## Pseudomonas aeruginosa Iron-sulfur cluster insertion protein ErpA (erpA) [Q9I5Q6]

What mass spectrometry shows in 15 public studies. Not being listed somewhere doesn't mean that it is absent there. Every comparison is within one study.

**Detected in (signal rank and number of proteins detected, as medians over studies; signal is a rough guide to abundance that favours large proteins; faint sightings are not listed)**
- intracellular in epithelial cells (Pseudomonas aeruginosa with Homo sapiens): rank 1200 of 4200 (1 study)
- cultured cells: rank 1200 of 2900 (12 studies, middle half 720 to 1600)
- cultured cells (Pseudomonas aeruginosa with Pseudomonas phage phiKZ): rank 2000 of 3300 (1 study)

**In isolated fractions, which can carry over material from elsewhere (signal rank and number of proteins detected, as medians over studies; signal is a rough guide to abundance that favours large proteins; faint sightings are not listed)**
- cultured cells, extracellular vesicles: rank 340 of 1800 (1 study)
- cultured cells, soluble fraction: rank 380 of 2200 (1 study)

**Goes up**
- Pseudomonas aeruginosa cultured in LB medium to early stationary phase; oxaborole-resistant mutant 5 vs wild type: 3.9× (n=4)
- Pseudomonas aeruginosa cultured in LB medium to early stationary phase; oxaborole-resistant mutant 7 vs wild type: 3.8× (n=4)
- Pseudomonas aeruginosa cultured in LB medium to early stationary phase; oxaborole-resistant mutant 10 vs wild type: 5.4× (n=4)
- Pseudomonas aeruginosa cultured in LB medium to early stationary phase; oxaborole-resistant mutant 11 vs wild type: 5.8× (n=4)
- Pseudomonas aeruginosa UCBPP-PA14 cells in MOPS minimal medium; nutrient-replete growth vs 48 h nitrogen starvation: 3.3× (n=4)